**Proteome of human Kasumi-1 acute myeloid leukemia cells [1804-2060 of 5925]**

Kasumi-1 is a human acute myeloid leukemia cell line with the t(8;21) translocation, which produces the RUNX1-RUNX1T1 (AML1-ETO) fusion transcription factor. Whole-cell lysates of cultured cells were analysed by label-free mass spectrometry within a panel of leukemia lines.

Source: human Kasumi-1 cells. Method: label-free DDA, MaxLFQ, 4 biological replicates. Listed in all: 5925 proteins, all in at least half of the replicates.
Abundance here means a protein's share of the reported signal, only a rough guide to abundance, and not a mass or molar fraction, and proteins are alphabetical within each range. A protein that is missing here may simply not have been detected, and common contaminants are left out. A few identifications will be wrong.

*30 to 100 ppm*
AAAS [Q9NRG9]
AARS2 [Q5JTZ9]
AARSD1 [Q9BTE6]
AASDHPPT [Q9NRN7]
AATF [Q9NY61]
ABCB10 [Q9NRK6]
ABI1 [Q8IZP0]
AGO2 [Q9UKV8]
AKAP8 [O43823]
APPL1 [Q9UKG1]
ARHGAP15 [Q53QZ3]
ARID2 [Q68CP9]
ARL6IP5 [O75915]
ASH2L [Q9UBL3]
ASMTL [O95671]
ASPH [Q12797]
ATP6V0A2 [Q9Y487]
ATP6V1E1 [P36543]
AUP1 [Q9Y679]
BDH1 [Q02338]
BICD2 [Q8TD16]
BLVRB [P30043]
BPTF [Q12830]
BRCC3 [P46736]
BTAF1 [O14981]
C9orf78 [Q9NZ63]
CASP3 [P42574]
CBFB [Q13951]
CCDC22 [O60826]
CD81 [P60033]
CDC40 [O60508]
CENPF [P49454]
CHD1 [O14646]
CHD2 [O14647]
CIAO2B [Q9Y3D0]
CLASP1 [Q7Z460]
CLIP1 [P30622]
CLPB [Q9H078]
CLPP [Q16740]
COPG2 [Q9UBF2]
COPS3 [Q9UNS2]
COQ8A [Q8NI60]
COX6C [P09669]
CTCF [P49711]
CTSG [P08311]
CUTC [Q9NTM9]
CWC22 [Q9HCG8]
CYB5A [P00167]
CYCS [P99999]
DAP [P51397]
DAP3 [P51398]
DDI2 [Q5TDH0]
DDT/DDTL [P30046]
DDX10 [Q13206]
DERA [Q9Y315]
DFFA [O00273]
DGLUCY [Q7Z3D6]
DHFR [P00374]
DHX29 [Q7Z478]
DHX36 [Q9H2U1]
DHX38 [Q92620]
DIP2B [Q9P265]
DNAJC11 [Q9NVH1]
DOK3 [Q7L591]
DPF2 [Q92785]
DUS3L [Q96G46]
ECI2 [O75521]
EEFSEC [P57772]
EGFL7 [Q9UHF1]
EIF2AK2 [P19525]
EIF2B1 [Q14232]
EIF2B4 [Q9UI10]
EIF2B5 [Q13144]
EML4 [Q9HC35]
EPS15L1 [Q9UBC2]
EXOC1 [Q9NV70]
EXOC2 [Q96KP1]
EXOC7 [Q9UPT5]
EXOSC6 [Q5RKV6]
FAF2 [Q96CS3]
FAM50A [Q14320]
FECH [P22830]
FHL1 [Q13642]
FKBP8 [Q14318]
FRG1 [Q14331]
GIGYF2 [Q6Y7W6]
GIT1 [Q9Y2X7]
GLMN [Q92990]
GMPR2 [Q9P2T1]
GPD1L [Q8N335]
GPS1 [Q13098]
GPX4 [P36969]
GRIPAP1 [Q4V328]
GTF3C5 [Q9Y5Q8]
HIBADH [P31937]
HINT2 [Q9BX68]
HLA-A [P04439]
HMGN2 [P05204]
HMOX2 [P30519]
HNRNPH2 [P55795]
HYPK [Q9NX55]
IKBIP [Q70UQ0]
IKZF1 [Q13422]
ILKAP [Q9H0C8]
INF2 [Q27J81]
IST1 [P53990]
KCNAB2 [Q13303]
KIF2C [Q99661]
KIFC1 [Q9BW19]
LAMTOR5 [O43504]
LIMD2 [Q9BT23]
LNPEP [Q9UIQ6]
LPCAT1 [Q8NF37]
LSM6 [P62312]
LSM7 [Q9UK45]
LSS [P48449]
MAD2L1 [Q13257]
MAGT1 [Q9H0U3]
MBD3 [O95983]
MCTS1 [Q9ULC4]
MESD [Q14696]
MLKL [Q8NB16]
MRPL46 [Q9H2W6]
MRPS2 [Q9Y399]
MRPS23 [Q9Y3D9]
MRPS27 [Q92552]
MRPS7 [Q9Y2R9]
MYCBP [Q99417]
MYO1F [O00160]
MYO9B [Q13459]
NAXE [Q8NCW5]
NDRG3 [Q9UGV2]
NDUFA10 [O95299]
NDUFA5 [Q16718]
NDUFA9 [Q16795]
NELFA [Q9H3P2]
NEMF [O60524]
NFXL1 [Q6ZNB6]
NIPBL [Q6KC79]
NMD3 [Q96D46]
NOB1 [Q9ULX3]
NOSIP [Q9Y314]
NSDHL [Q15738]
NUCB1 [Q02818]
NUP188 [Q5SRE5]
NUP43 [Q8NFH3]
NUP88 [Q99567]
OGFR [Q9NZT2]
PAFAH1B1 [P43034]
PAIP1 [Q9H074]
PAPOLA [P51003]
PARVG [Q9HBI0]
PBDC1 [Q9BVG4]
PCID2 [Q5JVF3]
PDXK [O00764]
PGRMC2 [O15173]
PICALM [Q13492]
PIK3CD [O00329]
PMVK [Q15126]
POLR2H [P52434]
POMP [Q9Y244]
POP1 [Q99575]
POR [P16435]
PPAN [Q9NQ55]
PPIG [Q13427]
PPIH [O43447]
PPM1A [P35813]
PPP1CB [P62140]
PPP1R9B [Q96SB3]
PPP2R5D [Q14738]
PPP3R1 [P63098]
PPP6C [O00743]
PREB [Q9HCU5]
PSME4 [Q14997]
PSMG1 [O95456]
PTBP3 [O95758]
PTGS1 [P23219]
PTPN1 [P18031]
PTPN7 [P35236]
PTRH2 [Q9Y3E5]
PTRHD1 [Q6GMV3]
PUS7 [Q96PZ0]
PXK [Q7Z7A4]
PXN [P49023]
PYCARD [Q9ULZ3]
QKI [Q96PU8]
RAB21 [Q9UL25]
RAB35 [Q15286]
RABGGTA [Q92696]
RAD21 [O60216]
RBM27 [Q9P2N5]
RBM34 [P42696]
RECQL5 [O94762]
REEP5 [Q00765]
RELA [Q2TAM5]
REXO2 [Q9Y3B8]
RGS10 [O43665]
RNMT [O43148]
ROCK2 [O75116]
RPAP3 [Q9H6T3]
RPS6KA3 [P51812]
RRM2 [P31350]
RRP9 [O43818]
RTTN [Q86VV8]
RUNX1 [Q01196]
SCAF11 [Q99590]
SCAF4 [O95104]
SCAF8 [Q9UPN6]
SEC23A [Q15436]
SEPHS1 [P49903]
SEPTIN11 [Q9NVA2]
SKIC3 [Q6PGP7]
SLC25A19 [Q9HC21]
SLC27A2 [O14975]
SLC29A1 [Q99808]
SMAP [O00193]
SMPD4 [Q9NXE4]
SRCAP [Q6ZRS2]
SSR3 [Q9UNL2]
STAG2 [Q8N3U4]
STRN [O43815]
SURF4 [O15260]
TEX10 [Q9NXF1]
TFIP11 [Q9UBB9]
THOC5 [Q13769]
TLN2 [Q9Y4G6]
TM9SF2 [Q99805]
TMA7 [Q9Y2S6]
TMEM165 [Q9HC07]
TMEM214 [Q6NUQ4]
TMEM97 [Q5BJF2]
TMX2 [Q9Y320]
TPX2 [Q9ULW0]
TRIP13 [Q15645]
TRIR [Q9BQ61]
UBA5 [Q9GZZ9]
UBQLN4 [Q9NRR5]
UTP15 [Q8TED0]
UTP18 [Q9Y5J1]
UTP6 [Q9NYH9]
VCPIP1 [Q96JH7]
VIRMA [Q69YN4]
VPS26B [Q4G0F5]
VPS52 [Q8N1B4]
WAS [P42768]
WASHC2A [Q641Q2]
WASHC4 [Q2M389]
WDHD1 [O75717]
WDR3 [Q9UNX4]
WDR5 [P61964]
WRN [Q14191]
XRCC1 [P18887]
YARS2 [Q9Y2Z4]
YTHDF3 [Q7Z739]
ZC3HAV1L [Q96H79]
ZNF512 [Q96ME7]
ZPR1 [O75312]